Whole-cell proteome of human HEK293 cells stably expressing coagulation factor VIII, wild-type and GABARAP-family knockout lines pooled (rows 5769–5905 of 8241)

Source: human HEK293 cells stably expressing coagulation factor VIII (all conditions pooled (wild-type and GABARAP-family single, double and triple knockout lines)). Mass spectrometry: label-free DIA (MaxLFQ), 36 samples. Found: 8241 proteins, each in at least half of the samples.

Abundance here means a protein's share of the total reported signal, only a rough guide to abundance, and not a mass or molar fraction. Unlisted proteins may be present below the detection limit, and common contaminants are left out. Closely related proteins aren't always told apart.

{"rank": 5769, "gene": "NEK3", "protein_id": "P51956", "protein_name": "Serine/threonine-protein kinase Nek3", "abundance (ppm)": 9.5, "detected_in": "36/36"}
{"rank": 5770, "gene": "SLC29A1", "protein_id": "Q99808", "protein_name": "Equilibrative nucleoside transporter 1", "abundance (ppm)": 9.5, "detected_in": "36/36"}
{"rank": 5771, "gene": "SIL1", "protein_id": "Q9H173", "protein_name": "Nucleotide exchange factor SIL1", "abundance (ppm)": 9.4, "detected_in": "36/36"}
{"rank": 5772, "gene": "BAD", "protein_id": "Q92934", "protein_name": "Bcl2-associated agonist of cell death", "abundance (ppm)": 9.4, "detected_in": "36/36"}
{"rank": 5773, "gene": "TLE5", "protein_id": "Q08117", "protein_name": "TLE family member 5", "abundance (ppm)": 9.4, "detected_in": "36/36"}
{"rank": 5774, "gene": "LRRC14", "protein_id": "Q15048", "protein_name": "Leucine-rich repeat-containing protein 14", "abundance (ppm)": 9.4, "detected_in": "36/36"}
{"rank": 5775, "gene": "DAGLB", "protein_id": "Q8NCG7", "protein_name": "Diacylglycerol lipase-beta", "abundance (ppm)": 9.4, "detected_in": "36/36"}
{"rank": 5776, "gene": "CEP41", "protein_id": "Q9BYV8", "protein_name": "Centrosomal protein of 41 kDa", "abundance (ppm)": 9.4, "detected_in": "36/36"}
{"rank": 5777, "gene": "SLC12A6", "protein_id": "Q9UHW9", "protein_name": "Solute carrier family 12 member 6", "abundance (ppm)": 9.4, "detected_in": "36/36"}
{"rank": 5778, "gene": "TRAPPC11", "protein_id": "Q7Z392", "protein_name": "Trafficking protein particle complex subunit 11", "abundance (ppm)": 9.4, "detected_in": "36/36"}
{"rank": 5779, "gene": "BIRC2", "protein_id": "Q13490", "protein_name": "Baculoviral IAP repeat-containing protein 2", "abundance (ppm)": 9.4, "detected_in": "36/36"}
{"rank": 5780, "gene": "H3-7", "protein_id": "Q5TEC6", "protein_name": "Histone H3-7", "abundance (ppm)": 9.4, "detected_in": "36/36"}
{"rank": 5781, "gene": "AGGF1", "protein_id": "Q8N302", "protein_name": "Angiogenic factor with G patch and FHA domains 1", "abundance (ppm)": 9.4, "detected_in": "36/36"}
{"rank": 5782, "gene": "TRAPPC13", "protein_id": "A5PLN9", "protein_name": "Trafficking protein particle complex subunit 13", "abundance (ppm)": 9.4, "detected_in": "36/36"}
{"rank": 5783, "gene": "FPGS", "protein_id": "Q05932", "protein_name": "Folylpolyglutamate synthase, mitochondrial", "abundance (ppm)": 9.4, "detected_in": "36/36"}
{"rank": 5784, "gene": "FAM241B", "protein_id": "Q96D05", "protein_name": "Protein FAM241B", "abundance (ppm)": 9.4, "detected_in": "35/36"}
{"rank": 5785, "gene": "TMEM101", "protein_id": "Q96IK0", "protein_name": "Transmembrane protein 101", "abundance (ppm)": 9.4, "detected_in": "36/36"}
{"rank": 5786, "gene": "MB21D2", "protein_id": "Q8IYB1", "protein_name": "Nucleotidyltransferase MB21D2", "abundance (ppm)": 9.4, "detected_in": "36/36"}
{"rank": 5787, "gene": "FSAF1", "protein_id": "Q8NDD1", "protein_name": "40S small subunit processome assembly factor 1", "abundance (ppm)": 9.4, "detected_in": "36/36"}
{"rank": 5788, "gene": "SH3BP4", "protein_id": "Q9P0V3", "protein_name": "SH3 domain-binding protein 4", "abundance (ppm)": 9.4, "detected_in": "36/36"}
{"rank": 5789, "gene": "TUB", "protein_id": "P50607", "protein_name": "Tubby protein homolog", "abundance (ppm)": 9.4, "detected_in": "36/36"}
{"rank": 5790, "gene": "COL14A1", "protein_id": "Q05707", "protein_name": "Collagen alpha-1(XIV) chain", "abundance (ppm)": 9.4, "detected_in": "36/36"}
{"rank": 5791, "gene": "ESRRA", "protein_id": "P11474", "protein_name": "Steroid hormone receptor ERR1", "abundance (ppm)": 9.4, "detected_in": "36/36"}
{"rank": 5792, "gene": "LIN54", "protein_id": "Q6MZP7", "protein_name": "Protein lin-54 homolog", "abundance (ppm)": 9.3, "detected_in": "36/36"}
{"rank": 5793, "gene": "MACO1", "protein_id": "Q8N5G2", "protein_name": "Macoilin", "abundance (ppm)": 9.3, "detected_in": "36/36"}
{"rank": 5794, "gene": "E2F6", "protein_id": "O75461", "protein_name": "Transcription factor E2F6", "abundance (ppm)": 9.3, "detected_in": "36/36"}
{"rank": 5795, "gene": "HMGXB4", "protein_id": "Q9UGU5", "protein_name": "HMG domain-containing protein 4", "abundance (ppm)": 9.3, "detected_in": "36/36"}
{"rank": 5796, "gene": "CCNC", "protein_id": "P24863", "protein_name": "Cyclin-C", "abundance (ppm)": 9.3, "detected_in": "36/36"}
{"rank": 5797, "gene": "RAB11FIP2", "protein_id": "Q7L804", "protein_name": "Rab11 family-interacting protein 2", "abundance (ppm)": 9.3, "detected_in": "36/36"}
{"rank": 5798, "gene": "ZFYVE27", "protein_id": "Q5T4F4", "protein_name": "Protrudin", "abundance (ppm)": 9.3, "detected_in": "36/36"}
{"rank": 5799, "gene": "DGKZ", "protein_id": "Q13574", "protein_name": "Diacylglycerol kinase zeta", "abundance (ppm)": 9.3, "detected_in": "36/36"}
{"rank": 5800, "gene": "ABCD1", "protein_id": "P33897", "protein_name": "ATP-binding cassette sub-family D member 1", "abundance (ppm)": 9.3, "detected_in": "36/36"}
{"rank": 5801, "gene": "RFXAP", "protein_id": "O00287", "protein_name": "Regulatory factor X-associated protein", "abundance (ppm)": 9.3, "detected_in": "36/36"}
{"rank": 5802, "gene": "GPN2", "protein_id": "Q9H9Y4", "protein_name": "GPN-loop GTPase 2", "abundance (ppm)": 9.3, "detected_in": "36/36"}
{"rank": 5803, "gene": "TMEM168", "protein_id": "Q9H0V1", "protein_name": "Transmembrane protein 168", "abundance (ppm)": 9.3, "detected_in": "36/36"}
{"rank": 5804, "gene": "MPHOSPH8", "protein_id": "Q99549", "protein_name": "M-phase phosphoprotein 8", "abundance (ppm)": 9.3, "detected_in": "36/36"}
{"rank": 5805, "gene": "DNTTIP2", "protein_id": "Q5QJE6", "protein_name": "Deoxynucleotidyltransferase terminal-interacting protein 2", "abundance (ppm)": 9.3, "detected_in": "36/36"}
{"rank": 5806, "gene": "AP4M1", "protein_id": "O00189", "protein_name": "AP-4 complex subunit mu-1", "abundance (ppm)": 9.3, "detected_in": "36/36"}
{"rank": 5807, "gene": "CHD2", "protein_id": "O14647", "protein_name": "Chromodomain-helicase-DNA-binding protein 2", "abundance (ppm)": 9.3, "detected_in": "36/36"}
{"rank": 5808, "gene": "HABP4", "protein_id": "Q5JVS0", "protein_name": "Intracellular hyaluronan-binding protein 4", "abundance (ppm)": 9.3, "detected_in": "36/36"}
{"rank": 5809, "gene": "RBM45", "protein_id": "Q8IUH3", "protein_name": "RNA-binding protein 45", "abundance (ppm)": 9.3, "detected_in": "36/36"}
{"rank": 5810, "gene": "ACOX3", "protein_id": "O15254", "protein_name": "Peroxisomal acyl-coenzyme A oxidase 3", "abundance (ppm)": 9.2, "detected_in": "36/36"}
{"rank": 5811, "gene": "PLEKHM2", "protein_id": "Q8IWE5", "protein_name": "Pleckstrin homology domain-containing family M member 2", "abundance (ppm)": 9.2, "detected_in": "36/36"}
{"rank": 5812, "gene": "SP2", "protein_id": "Q02086", "protein_name": "Transcription factor Sp2", "abundance (ppm)": 9.2, "detected_in": "36/36"}
{"rank": 5813, "gene": "RPF1", "protein_id": "Q9H9Y2", "protein_name": "Ribosome production factor 1", "abundance (ppm)": 9.2, "detected_in": "36/36"}
{"rank": 5814, "gene": "RCE1", "protein_id": "Q9Y256", "protein_name": "CAAX prenyl protease 2", "abundance (ppm)": 9.2, "detected_in": "29/36"}
{"rank": 5815, "gene": "CHURC1", "protein_id": "Q8WUH1", "protein_name": "Protein Churchill", "abundance (ppm)": 9.2, "detected_in": "36/36"}
{"rank": 5816, "gene": "NR2F6", "protein_id": "P10588", "protein_name": "Nuclear receptor subfamily 2 group F member 6", "abundance (ppm)": 9.2, "detected_in": "36/36"}
{"rank": 5817, "gene": "KPNA5", "protein_id": "O15131", "protein_name": "Importin subunit alpha-6", "abundance (ppm)": 9.2, "detected_in": "36/36"}
{"rank": 5818, "gene": "IFT122", "protein_id": "Q9HBG6", "protein_name": "Intraflagellar transport protein 122 homolog", "abundance (ppm)": 9.2, "detected_in": "36/36"}
{"rank": 5819, "gene": "USP3", "protein_id": "Q9Y6I4", "protein_name": "Ubiquitin carboxyl-terminal hydrolase 3", "abundance (ppm)": 9.2, "detected_in": "36/36"}
{"rank": 5820, "gene": "ITM2C", "protein_id": "Q9NQX7", "protein_name": "Integral membrane protein 2C", "abundance (ppm)": 9.2, "detected_in": "36/36"}
{"rank": 5821, "gene": "SELENOO", "protein_id": "Q9BVL4", "protein_name": "Protein adenylyltransferase SelO, mitochondrial", "abundance (ppm)": 9.2, "detected_in": "36/36"}
{"rank": 5822, "gene": "SNX33", "protein_id": "Q8WV41", "protein_name": "Sorting nexin-33", "abundance (ppm)": 9.2, "detected_in": "36/36"}
{"rank": 5823, "gene": "CAMKMT", "protein_id": "Q7Z624", "protein_name": "Calmodulin-lysine N-methyltransferase", "abundance (ppm)": 9.2, "detected_in": "36/36"}
{"rank": 5824, "gene": "CENPU", "protein_id": "Q71F23", "protein_name": "Centromere protein U", "abundance (ppm)": 9.1, "detected_in": "36/36"}
{"rank": 5825, "gene": "ZNF592", "protein_id": "Q92610", "protein_name": "Zinc finger protein 592", "abundance (ppm)": 9.1, "detected_in": "36/36"}
{"rank": 5826, "gene": "DHRS2", "protein_id": "Q13268", "protein_name": "Dehydrogenase/reductase SDR family member 2, mitochondrial", "abundance (ppm)": 9.1, "detected_in": "36/36"}
{"rank": 5827, "gene": "RPS6KA4", "protein_id": "O75676", "protein_name": "Ribosomal protein S6 kinase alpha-4", "abundance (ppm)": 9.1, "detected_in": "36/36"}
{"rank": 5828, "gene": "SYNJ2", "protein_id": "O15056", "protein_name": "Synaptojanin-2", "abundance (ppm)": 9.1, "detected_in": "36/36"}
{"rank": 5829, "gene": "B3GALT6", "protein_id": "Q96L58", "protein_name": "Beta-1,3-galactosyltransferase 6", "abundance (ppm)": 9.1, "detected_in": "36/36"}
{"rank": 5830, "gene": "SYNJ1", "protein_id": "O43426", "protein_name": "Synaptojanin-1", "abundance (ppm)": 9.1, "detected_in": "36/36"}
{"rank": 5831, "gene": "CDC25C", "protein_id": "P30307", "protein_name": "M-phase inducer phosphatase 3", "abundance (ppm)": 9.1, "detected_in": "36/36"}
{"rank": 5832, "gene": "MAPKAPK5", "protein_id": "Q8IW41", "protein_name": "MAP kinase-activated protein kinase 5", "abundance (ppm)": 9.1, "detected_in": "36/36"}
{"rank": 5833, "gene": "SUPT20H", "protein_id": "Q8NEM7", "protein_name": "Transcription factor SPT20 homolog", "abundance (ppm)": 9.1, "detected_in": "36/36"}
{"rank": 5834, "gene": "MTHFR", "protein_id": "P42898", "protein_name": "Methylenetetrahydrofolate reductase (NADPH)", "abundance (ppm)": 9.1, "detected_in": "36/36"}
{"rank": 5835, "gene": "AP5Z1", "protein_id": "O43299", "protein_name": "AP-5 complex subunit zeta-1", "abundance (ppm)": 9.1, "detected_in": "36/36"}
{"rank": 5836, "gene": "MPDZ", "protein_id": "O75970", "protein_name": "Multiple PDZ domain protein", "abundance (ppm)": 9.1, "detected_in": "36/36"}
{"rank": 5837, "gene": "HUS1", "protein_id": "O60921", "protein_name": "Checkpoint protein HUS1", "abundance (ppm)": 9.1, "detected_in": "36/36"}
{"rank": 5838, "gene": "TYW1", "protein_id": "Q9NV66", "protein_name": "S-adenosyl-L-methionine-dependent tRNA 4-demethylwyosine synthase TYW1", "abundance (ppm)": 9.1, "detected_in": "36/36"}
{"rank": 5839, "gene": "NAT1", "protein_id": "P18440", "protein_name": "Arylamine N-acetyltransferase 1", "abundance (ppm)": 9.1, "detected_in": "36/36"}
{"rank": 5840, "gene": "FBRSL1", "protein_id": "Q9HCM7", "protein_name": "Fibrosin-1-like protein", "abundance (ppm)": 9.1, "detected_in": "36/36"}
{"rank": 5841, "gene": "SLC12A7", "protein_id": "Q9Y666", "protein_name": "Solute carrier family 12 member 7", "abundance (ppm)": 9.1, "detected_in": "36/36"}
{"rank": 5842, "gene": "CLK2", "protein_id": "P49760", "protein_name": "Dual specificity protein kinase CLK2", "abundance (ppm)": 9.1, "detected_in": "36/36"}
{"rank": 5843, "gene": "GTPBP2", "protein_id": "Q9BX10", "protein_name": "GTP-binding protein 2", "abundance (ppm)": 9.1, "detected_in": "36/36"}
{"rank": 5844, "gene": "THNSL1", "protein_id": "Q8IYQ7", "protein_name": "Threonine synthase-like 1", "abundance (ppm)": 9.1, "detected_in": "36/36"}
{"rank": 5845, "gene": "SSX2IP", "protein_id": "Q9Y2D8", "protein_name": "Afadin- and alpha-actinin-binding protein", "abundance (ppm)": 9, "detected_in": "36/36"}
{"rank": 5846, "gene": "MICAL1", "protein_id": "Q8TDZ2", "protein_name": "[F-actin]-monooxygenase MICAL1", "abundance (ppm)": 9, "detected_in": "36/36"}
{"rank": 5847, "gene": "ESCO2", "protein_id": "Q56NI9", "protein_name": "N-acetyltransferase ESCO2", "abundance (ppm)": 9, "detected_in": "36/36"}
{"rank": 5848, "gene": "VANGL1", "protein_id": "Q8TAA9", "protein_name": "Vang-like protein 1", "abundance (ppm)": 9, "detected_in": "36/36"}
{"rank": 5849, "gene": "SLC44A1", "protein_id": "Q8WWI5", "protein_name": "Choline transporter-like protein 1", "abundance (ppm)": 9, "detected_in": "36/36"}
{"rank": 5850, "gene": "ZNF430", "protein_id": "Q9H8G1", "protein_name": "Zinc finger protein 430", "abundance (ppm)": 9, "detected_in": "36/36"}
{"rank": 5851, "gene": "TCEANC2", "protein_id": "Q96MN5", "protein_name": "Transcription elongation factor A N-terminal and central domain-containing protein 2", "abundance (ppm)": 9, "detected_in": "36/36"}
{"rank": 5852, "gene": "ARL14EP", "protein_id": "Q8N8R7", "protein_name": "ARL14 effector protein", "abundance (ppm)": 9, "detected_in": "36/36"}
{"rank": 5853, "gene": "CAMSAP3", "protein_id": "Q9P1Y5", "protein_name": "Calmodulin-regulated spectrin-associated protein 3", "abundance (ppm)": 9, "detected_in": "36/36"}
{"rank": 5854, "gene": "PEX1", "protein_id": "O43933", "protein_name": "Peroxisomal ATPase PEX1", "abundance (ppm)": 9, "detected_in": "36/36"}
{"rank": 5855, "gene": "KMT2B", "protein_id": "Q9UMN6", "protein_name": "Histone-lysine N-methyltransferase 2B", "abundance (ppm)": 9, "detected_in": "36/36"}
{"rank": 5856, "gene": "THAP11", "protein_id": "Q96EK4", "protein_name": "THAP domain-containing protein 11", "abundance (ppm)": 9, "detected_in": "36/36"}
{"rank": 5857, "gene": "APH1A", "protein_id": "Q96BI3", "protein_name": "Gamma-secretase subunit APH-1A", "abundance (ppm)": 9, "detected_in": "36/36"}
{"rank": 5858, "gene": "NPRL3", "protein_id": "Q12980", "protein_name": "GATOR1 complex protein NPRL3", "abundance (ppm)": 9, "detected_in": "36/36"}
{"rank": 5859, "gene": "LZTR1", "protein_id": "Q8N653", "protein_name": "Leucine-zipper-like transcriptional regulator 1", "abundance (ppm)": 8.9, "detected_in": "36/36"}
{"rank": 5860, "gene": "CAVIN1", "protein_id": "Q6NZI2", "protein_name": "Caveolae-associated protein 1", "abundance (ppm)": 8.9, "detected_in": "36/36"}
{"rank": 5861, "gene": "BLOC1S6", "protein_id": "Q9UL45", "protein_name": "Biogenesis of lysosome-related organelles complex 1 subunit 6", "abundance (ppm)": 8.9, "detected_in": "36/36"}
{"rank": 5862, "gene": "FADS1", "protein_id": "O60427", "protein_name": "Acyl-CoA (8-3)-desaturase", "abundance (ppm)": 8.9, "detected_in": "36/36"}
{"rank": 5863, "gene": "GPATCH1", "protein_id": "Q9BRR8", "protein_name": "G patch domain-containing protein 1", "abundance (ppm)": 8.9, "detected_in": "36/36"}
{"rank": 5864, "gene": "EVI5", "protein_id": "O60447", "protein_name": "Ecotropic viral integration site 5 protein homolog", "abundance (ppm)": 8.9, "detected_in": "36/36"}
{"rank": 5865, "gene": "NPAT", "protein_id": "Q14207", "protein_name": "Protein NPAT", "abundance (ppm)": 8.9, "detected_in": "36/36"}
{"rank": 5866, "gene": "TBC1D7", "protein_id": "Q9P0N9", "protein_name": "TBC1 domain family member 7", "abundance (ppm)": 8.9, "detected_in": "36/36"}
{"rank": 5867, "gene": "CEP72", "protein_id": "Q9P209", "protein_name": "Centrosomal protein of 72 kDa", "abundance (ppm)": 8.9, "detected_in": "36/36"}
{"rank": 5868, "gene": "TRIM9", "protein_id": "Q9C026", "protein_name": "E3 ubiquitin-protein ligase TRIM9", "abundance (ppm)": 8.9, "detected_in": "36/36"}
{"rank": 5869, "gene": "C2orf69", "protein_id": "Q8N8R5", "protein_name": "Mitochondrial protein C2orf69", "abundance (ppm)": 8.9, "detected_in": "36/36"}
{"rank": 5870, "gene": "FHIP2A", "protein_id": "Q5W0V3", "protein_name": "FHF complex subunit HOOK interacting protein 2A", "abundance (ppm)": 8.9, "detected_in": "36/36"}
{"rank": 5871, "gene": "TUBB8", "protein_id": "Q3ZCM7", "protein_name": "Tubulin beta-8 chain", "abundance (ppm)": 8.9, "detected_in": "36/36"}
{"rank": 5872, "gene": "ZNF217", "protein_id": "O75362", "protein_name": "Zinc finger protein 217", "abundance (ppm)": 8.9, "detected_in": "36/36"}
{"rank": 5873, "gene": "BPHL", "protein_id": "Q86WA6", "protein_name": "Serine hydrolase BPHL", "abundance (ppm)": 8.9, "detected_in": "36/36"}
{"rank": 5874, "gene": "CDK17", "protein_id": "Q00537", "protein_name": "Cyclin-dependent kinase 17", "abundance (ppm)": 8.9, "detected_in": "36/36"}
{"rank": 5875, "gene": "RMC1", "protein_id": "Q96DM3", "protein_name": "Regulator of MON1-CCZ1 complex", "abundance (ppm)": 8.9, "detected_in": "36/36"}
{"rank": 5876, "gene": "KDM4B", "protein_id": "O94953", "protein_name": "Lysine-specific demethylase 4B", "abundance (ppm)": 8.9, "detected_in": "36/36"}
{"rank": 5877, "gene": "YAF2", "protein_id": "Q8IY57", "protein_name": "YY1-associated factor 2", "abundance (ppm)": 8.9, "detected_in": "36/36"}
{"rank": 5878, "gene": "LSR", "protein_id": "Q86X29", "protein_name": "Lipolysis-stimulated lipoprotein receptor", "abundance (ppm)": 8.9, "detected_in": "36/36"}
{"rank": 5879, "gene": "RBM23", "protein_id": "Q86U06", "protein_name": "Probable RNA-binding protein 23", "abundance (ppm)": 8.9, "detected_in": "36/36"}
{"rank": 5880, "gene": "CBX2", "protein_id": "Q14781", "protein_name": "Chromobox protein homolog 2", "abundance (ppm)": 8.9, "detected_in": "36/36"}
{"rank": 5881, "gene": "BBS7", "protein_id": "Q8IWZ6", "protein_name": "BBSome complex member BBS7", "abundance (ppm)": 8.9, "detected_in": "36/36"}
{"rank": 5882, "gene": "TADA2B", "protein_id": "Q86TJ2", "protein_name": "Transcriptional adapter 2-beta", "abundance (ppm)": 8.9, "detected_in": "36/36"}
{"rank": 5883, "gene": "NLRX1", "protein_id": "Q86UT6", "protein_name": "NLR family member X1", "abundance (ppm)": 8.9, "detected_in": "36/36"}
{"rank": 5884, "gene": "ZC2HC1A", "protein_id": "Q96GY0", "protein_name": "Zinc finger C2HC domain-containing protein 1A", "abundance (ppm)": 8.9, "detected_in": "36/36"}
{"rank": 5885, "gene": "PDE3B", "protein_id": "Q13370", "protein_name": "cGMP-inhibited 3',5'-cyclic phosphodiesterase 3B", "abundance (ppm)": 8.9, "detected_in": "36/36"}
{"rank": 5886, "gene": "CREB5", "protein_id": "Q02930", "protein_name": "Cyclic AMP-responsive element-binding protein 5", "abundance (ppm)": 8.9, "detected_in": "36/36"}
{"rank": 5887, "gene": "BCAM", "protein_id": "P50895", "protein_name": "Basal cell adhesion molecule", "abundance (ppm)": 8.9, "detected_in": "36/36"}
{"rank": 5888, "gene": "USP4", "protein_id": "Q13107", "protein_name": "Ubiquitin carboxyl-terminal hydrolase 4", "abundance (ppm)": 8.8, "detected_in": "36/36"}
{"rank": 5889, "gene": "ZNF8", "protein_id": "P17098", "protein_name": "Zinc finger protein 8", "abundance (ppm)": 8.8, "detected_in": "36/36"}
{"rank": 5890, "gene": "OGFOD3", "protein_id": "Q6PK18", "protein_name": "2-oxoglutarate and iron-dependent oxygenase domain-containing protein 3", "abundance (ppm)": 8.8, "detected_in": "36/36"}
{"rank": 5891, "gene": "BIRC5", "protein_id": "O15392", "protein_name": "Baculoviral IAP repeat-containing protein 5", "abundance (ppm)": 8.8, "detected_in": "36/36"}
{"rank": 5892, "gene": "MANEA", "protein_id": "Q5SRI9", "protein_name": "Glycoprotein endo-alpha-1,2-mannosidase", "abundance (ppm)": 8.8, "detected_in": "36/36"}
{"rank": 5893, "gene": "CHFR", "protein_id": "Q96EP1", "protein_name": "E3 ubiquitin-protein ligase CHFR", "abundance (ppm)": 8.8, "detected_in": "36/36"}
{"rank": 5894, "gene": "FAM120C", "protein_id": "Q9NX05", "protein_name": "Constitutive coactivator of PPAR-gamma-like protein 2", "abundance (ppm)": 8.8, "detected_in": "36/36"}
{"rank": 5895, "gene": "ZKSCAN8", "protein_id": "Q15776", "protein_name": "Zinc finger protein with KRAB and SCAN domains 8", "abundance (ppm)": 8.8, "detected_in": "36/36"}
{"rank": 5896, "gene": "MUS81", "protein_id": "Q96NY9", "protein_name": "Structure-specific endonuclease subunit MUS81", "abundance (ppm)": 8.8, "detected_in": "36/36"}
{"rank": 5897, "gene": "GIGYF1", "protein_id": "O75420", "protein_name": "GRB10-interacting GYF protein 1", "abundance (ppm)": 8.8, "detected_in": "36/36"}
{"rank": 5898, "gene": "RIOK3", "protein_id": "O14730", "protein_name": "Serine/threonine-protein kinase RIO3", "abundance (ppm)": 8.8, "detected_in": "36/36"}
{"rank": 5899, "gene": "TADA1", "protein_id": "Q96BN2", "protein_name": "Transcriptional adapter 1", "abundance (ppm)": 8.8, "detected_in": "36/36"}
{"rank": 5900, "gene": "CTDNEP1", "protein_id": "O95476", "protein_name": "CTD nuclear envelope phosphatase 1", "abundance (ppm)": 8.8, "detected_in": "36/36"}
{"rank": 5901, "gene": "FIGNL1", "protein_id": "Q6PIW4", "protein_name": "Fidgetin-like protein 1", "abundance (ppm)": 8.8, "detected_in": "36/36"}
{"rank": 5902, "gene": "SEC11C", "protein_id": "Q9BY50", "protein_name": "Signal peptidase complex catalytic subunit SEC11C", "abundance (ppm)": 8.8, "detected_in": "36/36"}
{"rank": 5903, "gene": "GALNT1", "protein_id": "Q10472", "protein_name": "Polypeptide N-acetylgalactosaminyltransferase 1", "abundance (ppm)": 8.8, "detected_in": "36/36"}
{"rank": 5904, "gene": "COMMD10", "protein_id": "Q9Y6G5", "protein_name": "COMM domain-containing protein 10", "abundance (ppm)": 8.8, "detected_in": "36/36"}
{"rank": 5905, "gene": "CDCA2", "protein_id": "Q69YH5", "protein_name": "Cell division cycle-associated protein 2", "abundance (ppm)": 8.8, "detected_in": "36/36"}